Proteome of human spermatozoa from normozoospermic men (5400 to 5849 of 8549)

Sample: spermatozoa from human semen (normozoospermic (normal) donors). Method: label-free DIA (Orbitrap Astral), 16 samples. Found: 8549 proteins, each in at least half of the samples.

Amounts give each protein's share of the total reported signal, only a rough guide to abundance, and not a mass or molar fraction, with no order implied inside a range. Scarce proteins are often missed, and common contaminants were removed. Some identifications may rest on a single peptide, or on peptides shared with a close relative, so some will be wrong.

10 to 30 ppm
Gene	Protein name
A1BG	Alpha-1B-glycoprotein
A6NNC1	Putative POM121-like protein 1-like
ABAT	4-aminobutyrate aminotransferase, mitochondrial
ABTB3	Ankyrin repeat- and BTB/POZ domain-containing protein 3
AKAP13	A-kinase anchor protein 13
AMPD3	AMP deaminase 3
AP5B1	AP-5 complex subunit beta-1
ART5	Ecto-ADP-ribosyltransferase 5
AZIN2	Antizyme inhibitor 2
BORCS7	BLOC-1-related complex subunit 7
C19orf81	Putative uncharacterized protein C19orf81
C1GALT1	Glycoprotein-N-acetylgalactosamine 3-beta-galactosyltransferase 1
C2CD5	C2 domain-containing protein 5
C7orf25	UPF0415 protein C7orf25
CCNYL1	Cyclin-Y-like protein 1
CD53	Leukocyte surface antigen CD53
CD58	Lymphocyte function-associated antigen 3
CEMIP2	Cell surface hyaluronidase CEMIP2
CEP120	Centrosomal protein of 120 kDa
CFAP298	Cilia- and flagella-associated protein 298
CMTM3	CKLF-like MARVEL transmembrane domain-containing protein 3
COL8A1	Collagen alpha-1(VIII) chain
CRISP3	Cysteine-rich secretory protein 3
CYP4F11	Cytochrome P450 4F11
DHRS2	Dehydrogenase/reductase SDR family member 2, mitochondrial
DNAJB5	DnaJ homolog subfamily B member 5
DNAJC2	DnaJ homolog subfamily C member 2
DNAJC4	DnaJ homolog subfamily C member 4
EEF1AKMT1	EEF1A lysine methyltransferase 1
EMC8	ER membrane protein complex subunit 8
ENAH	Protein enabled homolog
FAM169A	Soluble lamin-associated protein of 75 kDa
FAM24B	Protein FAM24B
FAU	Ubiquitin-like FUBI-ribosomal protein eS30 fusion protein
FST	Follistatin
GPRC5C	G-protein coupled receptor family C group 5 member C
GTF3C3	General transcription factor 3C polypeptide 3
H3-5	Histone H3.3C
HIP1R	Huntingtin-interacting protein 1-related protein
IL6ST	Interleukin-6 receptor subunit beta
LRCOL1	Leucine-rich colipase-like protein 1
LUC7L3	Luc7-like protein 3
MAP2K5	Dual specificity mitogen-activated protein kinase kinase 5
MAP3K5	Mitogen-activated protein kinase kinase kinase 5
MARCKS	Myristoylated alanine-rich C-kinase substrate
MCM2	DNA replication licensing factor MCM2
MRPS35	Small ribosomal subunit protein mS35
MYLK	Myosin light chain kinase, smooth muscle
MZT1	Mitotic-spindle organizing protein 1
NECAP1	Adaptin ear-binding coat-associated protein 1
NENF	Neudesin
NRXN1	Neurexin-1
NSUN2	RNA cytosine C(5)-methyltransferase NSUN2
NUDT14	Uridine diphosphate glucose pyrophosphatase NUDT14
PAIP2	Polyadenylate-binding protein-interacting protein 2
PCMTD1	Protein-L-isoaspartate O-methyltransferase domain-containing protein 1
PDCL	Phosducin-like protein
PEX1	Peroxisomal ATPase PEX1
PHYH	Phytanoyl-CoA dioxygenase, peroxisomal
PHYKPL	5-phosphohydroxy-L-lysine phospho-lyase
PIGX	GPI alpha-1,4-mannosyltransferase I, stabilizing subunit
PLEKHB1	Pleckstrin homology domain-containing family B member 1
POF1B	Protein POF1B
POMP	Proteasome maturation protein
PRAMEF22/PRAMEF19/PRAMEF18	PRAME family member 22
PRSS41	Serine protease 41
PTAR1	Protein prenyltransferase alpha subunit repeat-containing protein 1
PUF60	Poly(U)-binding-splicing factor PUF60
PWP1	Periodic tryptophan protein 1 homolog
RAPGEF6	Rap guanine nucleotide exchange factor 6
RLIG1	RNA ligase 1
RMDN3	Regulator of microtubule dynamics protein 3
RNF133	E3 ubiquitin-protein ligase RNF133
RSPRY1	RING finger and SPRY domain-containing protein 1
S100A4	Protein S100-A4
SBF2	Myotubularin-related protein 13
SEMA3B	Semaphorin-3B
SERPING1	Plasma protease C1 inhibitor
SGSH	N-sulphoglucosamine sulphohydrolase
SH2D3A	SH2 domain-containing protein 3A
SH3BGRL3	SH3 domain-binding glutamic acid-rich-like protein 3
SI	Sucrase-isomaltase, intestinal
SLC1A5	Neutral amino acid transporter B(0)
SLC9A1	Sodium/hydrogen exchanger 1
SLC9A2	Sodium/hydrogen exchanger 2
STK35	Serine/threonine-protein kinase 35
STK38	Serine/threonine-protein kinase 38
TACC1	Transforming acidic coiled-coil-containing protein 1
TBX1	T-box transcription factor TBX1
TCHP	Trichoplein keratin filament-binding protein
TCP11L1	T-complex protein 11-like protein 1
TMEM50A	Transmembrane protein 50A
TMEM9	Proton-transporting V-type ATPase complex assembly regulator TMEM9
TMEM9B	Transmembrane protein 9B
TNKS1BP1	182 kDa tankyrase-1-binding protein
TPST2	Protein-tyrosine sulfotransferase 2
TRIM17	E3 ubiquitin-protein ligase TRIM17
TRIM2	Tripartite motif-containing protein 2
TRMT5	tRNA (guanine(37)-N(1))-methyltransferase
TRMT61B	tRNA (adenine(58)-N(1))-methyltransferase, mitochondrial
TTC28	Tetratricopeptide repeat protein 28
TTC5	Tetratricopeptide repeat protein 5
UBA2	SUMO-activating enzyme subunit 2
UBR3	E3 ubiquitin-protein ligase UBR3
UBR7	Putative E3 ubiquitin-protein ligase UBR7
UEVLD	Ubiquitin-conjugating enzyme E2 variant 3
USP30	Ubiquitin carboxyl-terminal hydrolase 30
USP6NL	USP6 N-terminal-like protein
VPS26C	Vacuolar protein sorting-associated protein 26C
WDFY3	WD repeat and FYVE domain-containing protein 3
WDR45B	WD repeat domain phosphoinositide-interacting protein 3

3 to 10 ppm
Symbol	Protein name
A2ML1	Alpha-2-macroglobulin-like protein 1
ABHD6	Monoacylglycerol lipase ABHD6
ACBD6	Acyl-CoA-binding domain-containing protein 6
ADAMTSL1	ADAMTS-like protein 1
ADO	2-aminoethanethiol dioxygenase
AGAP3	Arf-GAP with GTPase, ANK repeat and PH domain-containing protein 3
AGBL5	Cytosolic carboxypeptidase-like protein 5
AIDA	Axin interactor, dorsalization-associated protein
ALLC	Probable inactive allantoicase
ALOX5	Polyunsaturated fatty acid 5-lipoxygenase
ANAPC1	Anaphase-promoting complex subunit 1
ANKRD16	Ankyrin repeat domain-containing protein 16
API5	Apoptosis inhibitor 5
APOC1	Apolipoprotein C-I
ARAP1	Arf-GAP with Rho-GAP domain, ANK repeat and PH domain-containing protein 1
ARHGAP17	Rho GTPase-activating protein 17
ARHGEF10L	Rho guanine nucleotide exchange factor 10-like protein
ARMCX3	Armadillo repeat-containing X-linked protein 3
ASAP1	Arf-GAP with SH3 domain, ANK repeat and PH domain-containing protein 1
ASB17	Ankyrin repeat and SOCS box protein 17
ATAD3B	ATPase family AAA domain-containing protein 3B
ATAT1	Alpha-tubulin N-acetyltransferase 1
ATG2A	Autophagy-related protein 2 homolog A
ATG4A	Cysteine protease ATG4A
ATP11A	Phospholipid-transporting ATPase IH
ATP13A3	Polyamine-transporting ATPase 13A3
ATP2B2	Plasma membrane calcium-transporting ATPase 2
B3GALNT2	UDP-GalNAc:beta-1,3-N-acetylgalactosaminyltransferase 2
B3GALT6	Beta-1,3-galactosyltransferase 6
B9D1	B9 domain-containing protein 1
BCAS1	Breast carcinoma-amplified sequence 1
BCL2L2	Bcl-2-like protein 2
BCR	Breakpoint cluster region protein
BLTP3A	Bridge-like lipid transfer protein family member 3A
BORCS6	BLOC-1-related complex subunit 6
BPI	Bactericidal permeability-increasing protein
BSDC1	BSD domain-containing protein 1
C19orf12	Protein C19orf12
C3	Complement C3
CASTOR1	Cytosolic arginine sensor for mTORC1 subunit 1
CCDC78	Coiled-coil domain-containing protein 78
CDC123	Translation initiation factor eIF2 assembly protein
CENPA	Histone H3-like centromeric protein A
CEP20	Centrosomal protein 20
CETN3	Centrin-3
CHMP4C	Charged multivesicular body protein 4c
CINP	Cyclin-dependent kinase 2-interacting protein
CIRBP	Cold-inducible RNA-binding protein
CLDND1	Claudin domain-containing protein 1
CLHC1	Clathrin heavy chain linker domain-containing protein 1
CLIP1	CAP-Gly domain-containing linker protein 1
CMTM4	CKLF-like MARVEL transmembrane domain-containing protein 4
CNOT6L	CCR4-NOT transcription complex subunit 6-like
COBLL1	Cordon-bleu protein-like 1
COMMD7	COMM domain-containing protein 7
CORO2A	Coronin-2A
CPB2	Carboxypeptidase B2
CPEB2	Cytoplasmic polyadenylation element-binding protein 2
CPOX	Oxygen-dependent coproporphyrinogen-III oxidase, mitochondrial
CSTF2	Cleavage stimulation factor subunit 2
CXorf58	Uncharacterized protein CXorf58
CYBRD1	Plasma membrane ascorbate-dependent reductase CYBRD1
CYP4F22	Ultra-long-chain fatty acid omega-hydroxylase
DAPK2	Death-associated protein kinase 2
DBN1	Drebrin
DDHD2	Triacylglycerol hydrolase DDHD2
DEGS1	Sphingolipid delta(4)-desaturase DES1
DENND1B	DENN domain-containing protein 1B
DGKH	Diacylglycerol kinase eta
DHRS4	Dehydrogenase/reductase SDR family member 4
DHX40	Probable ATP-dependent RNA helicase DHX40
DHX58	ATP-dependent RNA helicase DHX58
DNAH11	Dynein axonemal heavy chain 11
DNAJC21	DnaJ homolog subfamily C member 21
DOCK8	Dedicator of cytokinesis protein 8
DPH2	2-(3-amino-3-carboxypropyl)histidine synthase subunit 2
DZIP1	Cilium assembly protein DZIP1
EDEM3	ER degradation-enhancing alpha-mannosidase-like protein 3
EEF2K	Eukaryotic elongation factor 2 kinase
EFCAB12	EF-hand calcium-binding domain-containing protein 12
EGFLAM	Pikachurin
EIF5A2	Eukaryotic translation initiation factor 5A-2
ENTPD2	Ectonucleoside triphosphate diphosphohydrolase 2
EPB41L5	Band 4.1-like protein 5
ESRP1	Epithelial splicing regulatory protein 1
EXOC6B	Exocyst complex component 6B
F8A1	40-kDa huntingtin-associated protein
FAM227A	Protein FAM227A
FAM227B	Protein FAM227B
FAM83F	Protein FAM83F
FBLL1	RNA 2'-O-methyltransferase FBLL1
FBLN7	Fibulin-7
FERMT3	Fermitin family homolog 3
FERRY3	Ferry endosomal RAB5 effector complex subunit 3
FHIP1A	FHF complex subunit HOOK-interacting protein 1A
FHIP1B	FHF complex subunit HOOK-interacting protein 1B
FPGS	Folylpolyglutamate synthase, mitochondrial
FREM1	FRAS1-related extracellular matrix protein 1
FRK	Tyrosine-protein kinase FRK
FSTL4	Follistatin-related protein 4
FTSJ1	tRNA (cytidine(32)/guanosine(34)-2'-O)-methyltransferase
GBP4	Guanylate-binding protein 4
GBP6	Guanylate-binding protein 6
GIT2	ARF GTPase-activating protein GIT2
GMIP	GEM-interacting protein
GNG5	Guanine nucleotide-binding protein G(I)/G(S)/G(O) subunit gamma-5
GNG7	Guanine nucleotide-binding protein G(I)/G(S)/G(O) subunit gamma-7
GPX7	Glutathione peroxidase 7
GPX8	Probable glutathione peroxidase 8
GRTP1	Growth hormone-regulated TBC protein 1
GSKIP	GSK3B-interacting protein
GSTM4	Glutathione S-transferase Mu 4
GUCA1A	Guanylyl cyclase-activating protein 1
HERC2	E3 ubiquitin-protein ligase HERC2
HEXD	Hexosaminidase D
HOATZ	Cilia- and flagella-associated protein HOATZ
HPS3	BLOC-2 complex member HPS3
HRAS	GTPase HRas
HTATSF1	17S U2 SnRNP complex component HTATSF1
IFIT3	Interferon-induced protein with tetratricopeptide repeats 3
ILRUN	Protein ILRUN
INPP5D	Phosphatidylinositol 3,4,5-trisphosphate 5-phosphatase 1
INSL6	Insulin-like peptide INSL6
IQCB1	IQ calmodulin-binding motif-containing protein 1
IQSEC2	IQ motif and SEC7 domain-containing protein 2
ITCH	E3 ubiquitin-protein ligase Itchy homolog
ITPKC	Inositol-trisphosphate 3-kinase C
KEL	Kell blood group glycoprotein
KLHL11	Kelch-like protein 11
KLHL9	Kelch-like protein 9
LMTK2	Serine/threonine-protein kinase LMTK2
LOXHD1	Lipoxygenase homology domain-containing protein 1
LPGAT1	Acyl-CoA:lysophosphatidylglycerol acyltransferase 1
LRCH1	Leucine-rich repeat and calponin homology domain-containing protein 1
LRG1	Leucine-rich alpha-2-glycoprotein
LRP2	Low-density lipoprotein receptor-related protein 2
LRRC26	Leucine-rich repeat-containing protein 26
LRTM1	Leucine-rich repeat and transmembrane domain-containing protein 1
LSAMP	Limbic system-associated membrane protein
LSG1	Large subunit GTPase 1 homolog
LSM1	U6 snRNA-associated Sm-like protein LSm1
LUC7L2	Putative RNA-binding protein Luc7-like 2
LURAP1	Leucine rich adaptor protein 1
MAGEA9	Melanoma-associated antigen 9
MAP3K20	Mitogen-activated protein kinase kinase kinase 20
MAPK8	Mitogen-activated protein kinase 8
MAPRE2	Microtubule-associated protein RP/EB family member 2
MAST2	Microtubule-associated serine/threonine-protein kinase 2
MBTPS1	Membrane-bound transcription factor site-1 protease
MDC1	Mediator of DNA damage checkpoint protein 1
MED18	Mediator of RNA polymerase II transcription subunit 18
METTL13	eEF1A lysine and N-terminal methyltransferase
METTL2B	tRNA N(3)-cytidine methyltransferase METTL2B
MEX3C	RNA-binding E3 ubiquitin-protein ligase MEX3C
MFSD5	Molybdate-anion transporter
MICU2	Calcium uptake protein 2, mitochondrial
MID1	E3 ubiquitin-protein ligase Midline-1
MINDY1	Ubiquitin carboxyl-terminal hydrolase MINDY-1
MKLN1	Muskelin
MKS1	Tectonic-like complex member MKS1
MOV10	Helicase MOV-10
MPDZ	Multiple PDZ domain protein
MRGBP	MRG/MORF4L-binding protein
MRPS17	Small ribosomal subunit protein uS17m
MRPS2	Small ribosomal subunit protein uS2m
MRPS22	Small ribosomal subunit protein mS22
MSH6	DNA mismatch repair protein Msh6
MSI2	RNA-binding protein Musashi homolog 2
MTMR1	Phosphatidylinositol-3-phosphate phosphatase MTMR1
MYO18A	Unconventional myosin-XVIIIa
MYO5C	Unconventional myosin-Vc
MYO9A	Unconventional myosin-IXa
NARS2	Asparaginyl-tRNA synthetase
NBL1	Neuroblastoma suppressor of tumorigenicity 1
NCAPD2	Condensin complex subunit 1
NEBL	Nebulette
NEK6	Serine/threonine-protein kinase Nek6
NLRP4	NACHT, LRR and PYD domains-containing protein 4
NPRL2	GATOR1 complex protein NPRL2
NSMCE1	Non-structural maintenance of chromosomes element 1 homolog
NUDT11	Diphosphoinositol polyphosphate phosphohydrolase 3-beta
NUDT19	Acyl-coenzyme A diphosphatase NUDT19
NUDT8	Mitochondrial coenzyme A diphosphatase NUDT8
ORM2	Alpha-1-acid glycoprotein 2
ORMDL3	ORM1-like protein 3
OSTM1	Osteopetrosis-associated transmembrane protein 1
OTULINL	Inactive ubiquitin thioesterase OTULINL
P3H2	Prolyl 3-hydroxylase 2
PABPN1	Polyadenylate-binding protein 2
PALS2	Protein PALS2
PAM	Peptidyl-glycine alpha-amidating monooxygenase
PARP4	Protein mono-ADP-ribosyltransferase PARP4
PARP6	Protein mono-ADP-ribosyltransferase PARP6
PCSK1N	ProSAAS
PCSK4	Proprotein convertase subtilisin/kexin type 4
PCSK5	Proprotein convertase subtilisin/kexin type 5
PDCD5	Programmed cell death protein 5
PDF	Peptide deformylase, mitochondrial
PDGFA	Platelet-derived growth factor subunit A
PDLIM1	PDZ and LIM domain protein 1
PDS5A	Sister chromatid cohesion protein PDS5 homolog A
PFDN1	Prefoldin subunit 1
PIBF1	Progesterone-induced-blocking factor 1
PIEZO1	Piezo-type mechanosensitive ion channel component 1
PIGM	GPI alpha-1,4-mannosyltransferase I, catalytic subunit
PIGW	Glucosaminyl-phosphatidylinositol-acyltransferase PIGW
PIK3AP1	Phosphoinositide 3-kinase adapter protein 1
PIK3CA	Phosphatidylinositol 4,5-bisphosphate 3-kinase catalytic subunit alpha isoform
PKD2L2	Polycystin-2-like protein 2
PLPP6	Polyisoprenoid diphosphate/phosphate phosphohydrolase PLPP6
PODXL	Podocalyxin
POLG2	DNA polymerase subunit gamma-2
POLR2M	DNA-directed RNA polymerase II subunit GRINL1A
PPM1J	Protein phosphatase 1J
PPP1R21	Protein phosphatase 1 regulatory subunit 21
PPP1R9A	Neurabin-1
PPP2R3C	Serine/threonine-protein phosphatase 2A regulatory subunit B'' subunit gamma
PPP4R3B	Serine/threonine-protein phosphatase 4 regulatory subunit 3B
PRC1	Protein regulator of cytokinesis 1
PRKAB2	5'-AMP-activated protein kinase subunit beta-2
PRKAR2B	cAMP-dependent protein kinase type II-beta regulatory subunit
PRKN	E3 ubiquitin-protein ligase parkin
PRKX	cAMP-dependent protein kinase catalytic subunit PRKX
PTPN12	Tyrosine-protein phosphatase non-receptor type 12
PTPRB	Receptor-type tyrosine-protein phosphatase beta
PXMP4	Peroxisomal membrane protein 4
RAB19	Ras-related protein Rab-19
RAB29	Ras-related protein Rab-7L1
RANBP10	Ran-binding protein 10
RAPH1	Ras-associated and pleckstrin homology domains-containing protein 1
RASA2	Ras GTPase-activating protein 2
RBMY1B	RNA-binding motif protein, Y chromosome, family 1 member B
REEP3	Receptor expression-enhancing protein 3
REL	Proto-oncogene c-Rel
RETREG1	Reticulophagy regulator 1
RHBDD2	Rhomboid domain-containing protein 2
RHOQ	Rho-related GTP-binding protein RhoQ
RNF20	E3 ubiquitin-protein ligase BRE1A
RPGR	X-linked retinitis pigmentosa GTPase regulator
RPGRIP1	X-linked retinitis pigmentosa GTPase regulator-interacting protein 1
RPL26L1	Ribosomal protein uL24-like
RPS6KC1	Ribosomal protein S6 kinase delta-1
SALL3/SALL1	Sal-like protein 3
SARM1	NAD(+) hydrolase SARM1
SART3	Spliceosome associated factor 3, U4/U6 recycling protein
SCRIB	Protein scribble homolog
SCRN3	Secernin-3
SDCBP	Syntenin-1
SERINC1	Serine incorporator 1
SESN1	Sestrin-1
SF3A3	Splicing factor 3A subunit 3
SF3B1	Splicing factor 3B subunit 1
SF3B6	Splicing factor 3B subunit 6
SFT2D2	Vesicle transport protein SFT2B
SFTPA2/SFTPA1	Pulmonary surfactant-associated protein A2
SIAE	Sialate O-acetylesterase
SIRPA	Tyrosine-protein phosphatase non-receptor type substrate 1
SLC25A16	Solute carrier family 25 member 16
SLC25A33	Solute carrier family 25 member 33
SLC25A39	Mitochondrial glutathione transporter SLC25A39
SLC26A4	Pendrin
SLC2A8	Solute carrier family 2, facilitated glucose transporter member 8
SLC30A9	Proton-coupled zinc antiporter SLC30A9, mitochondrial
SLC35A1	CMP-sialic acid transporter
SLC35B1	Solute carrier family 35 member B1
SLC35C1	GDP-fucose transporter 1
SLC52A3	Solute carrier family 52, riboflavin transporter, member 3
SLC9C2	Sodium/hydrogen exchanger 11
SLFN5	Schlafen family member 5
SMU1	WD40 repeat-containing protein SMU1
SNAP91	Clathrin coat assembly protein AP180
SNX15	Sorting nexin-15
SNX30	Sorting nexin-30
SPAG1	Sperm-associated antigen 1
SPOCK2	Testican-2
SRP14	Signal recognition particle 14 kDa protein
SRSF7	Serine/arginine-rich splicing factor 7
ST6GAL1	Beta-galactoside alpha-2,6-sialyltransferase 1
STARD13	StAR-related lipid transfer protein 13
STARD9	StAR-related lipid transfer protein 9
STK11IP	Serine/threonine-protein kinase 11-interacting protein
STK36	Serine/threonine-protein kinase 36
STRN4	Striatin-4
SUPT5H	Transcription elongation factor SPT5
TANGO6	Transport and Golgi organization protein 6 homolog
TARBP2	RISC-loading complex subunit TARBP2
TATDN3	Deoxyribonuclease TATDN3
TAX1BP1	Tax1-binding protein 1
TBCK	TBC domain-containing protein kinase-like protein
TDRD6	Tudor domain-containing protein 6
TEX36	Testis-expressed protein 36
TFF3	Trefoil factor 3
TGFBRAP1	Transforming growth factor-beta receptor-associated protein 1
TIMM17A	Mitochondrial import inner membrane translocase subunit Tim17-A
TLR2	Toll-like receptor 2
TLR8	Toll-like receptor 8
TM2D3	TM2 domain-containing protein 3
TMBIM6	Bax inhibitor 1
TMCC3	Transmembrane and coiled-coil domain protein 3
TMED8	Protein TMED8
TMEM106A	Transmembrane protein 106A
TMEM134	Transmembrane protein 134
TMEM143	Transmembrane protein 143
TMEM69	Transmembrane protein 69
TMIGD3	Transmembrane domain-containing protein TMIGD3
TMTC3	Protein O-mannosyl-transferase TMTC3
TNFSF12	Tumor necrosis factor ligand superfamily member 12
TRANK1	TPR and ankyrin repeat-containing protein 1
TRIM4	E3 ubiquitin-protein ligase TRIM4
TSPAN13	Tetraspanin-13
TSPYL5	Testis-specific Y-encoded-like protein 5
TTC4	Tetratricopeptide repeat protein 4
TTC6	Tetratricopeptide repeat protein 6
TTLL5	Tubulin polyglutamylase TTLL5
TXLNA	Alpha-taxilin
TXNDC15	Thioredoxin domain-containing protein 15
U2SURP	U2 snRNP-associated SURP motif-containing protein
UBE2F	NEDD8-conjugating enzyme UBE2F
UQCC5	Ubiquinol-cytochrome c reductase complex assembly factor 5
UQCR11	Cytochrome b-c1 complex subunit 10
URGCP	Up-regulator of cell proliferation
USP25	Ubiquitin carboxyl-terminal hydrolase 25
USP46	Ubiquitin carboxyl-terminal hydrolase 46
VASP	Vasodilator-stimulated phosphoprotein
VIPAS39	Spermatogenesis-defective protein 39 homolog
VMA12	Vacuolar ATPase assembly protein VMA12
VMAC	Vimentin-type intermediate filament-associated coiled-coil protein
VPS13D	Intermembrane lipid transfer protein VPS13D
VPS45	Vacuolar protein sorting-associated protein 45
VPS54	Vacuolar protein sorting-associated protein 54
VWA5B2	von Willebrand factor A domain-containing protein 5B2
WIPI1	WD repeat domain phosphoinositide-interacting protein 1
XK	Endoplasmic reticulum membrane adapter protein XK
XKR9	XK-related protein 9
XPO6	Exportin-6
XYLB	Xylulose kinase
ZC3H15	Zinc finger CCCH domain-containing protein 15
ZNF451	E3 SUMO-protein ligase ZNF451
ZYG11B	Protein zyg-11 homolog B